## UBXN11 (UBX domain-containing protein 11), Homo sapiens

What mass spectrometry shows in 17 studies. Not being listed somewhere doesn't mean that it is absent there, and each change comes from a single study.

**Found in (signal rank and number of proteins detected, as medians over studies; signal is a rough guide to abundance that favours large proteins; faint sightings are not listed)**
• sperm [#1300 of 4000 (7 studies, 600 to 2300)]
• air-liquid interface bronchial epithelial cultures (Homo sapiens with Rhinovirus C) [#1100 of 1900 (1 study)]
• small airway [#1400 of 2600 (1 study)]
• bronchoalveolar lavage fluid [#1900 of 4600 (1 study)]
• nasal epithelium ALI culture [#2400 of 4300 (1 study)]
• A431/CCKBR cells [#2200 of 3500 (1 study)]
• nasal epithelium ALI culture (Homo sapiens with Severe acute respiratory syndrome coronavirus 2) [#2500 of 4300 (1 study)]
• honeycomb cyst airway [#2300 of 3500 (1 study)]
• testis [#3300 of 5700 (1 study)]

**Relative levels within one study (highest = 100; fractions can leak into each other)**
• MDA-MB-468 cells 100, HCC1937 cells 73, MDA-MB-453 cells 66, BT-549 cells 55, down to HCC1599 cells 33

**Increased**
• H9 human embryonic stem cells differentiating into induced neurons by NGN2 induction | day 4 vs day 0 of neuronal differentiation | 2× (n=2)
• H9 human embryonic stem cells differentiating into induced neurons by NGN2 induction | day 6 vs day 0 of neuronal differentiation | 1.7× (n=2)
• H9 human embryonic stem cells differentiating into induced neurons by NGN2 induction | day 8 vs day 0 of neuronal differentiation | 1.5× (n=2)
• H9 human embryonic stem cells differentiating into induced neurons by NGN2 induction | day 10 vs day 0 of neuronal differentiation | 1.5× (n=2)

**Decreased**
• H9 human embryonic stem cells differentiating into induced neurons by NGN2 induction | day 1 vs day 0 of neuronal differentiation | 1.5× (n=2)
• H9 human embryonic stem cells differentiating into induced neurons by NGN2 induction | day 2 vs day 0 of neuronal differentiation | 1.3× (n=2)
• human TOV-112D ovarian cancer cells treated with transfection reagent | tRNALeu(TAA) transfection vs no tRNA, both with 100 nM camptothecin | 1.8× (n=3)

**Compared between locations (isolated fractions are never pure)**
• laser-microdissected epithelial cells from human fallopian tube lesions and high-grade serous carcinoma | FOXJ1-positive vs FOXJ1-negative epithelium | 1.7× higher (n=25)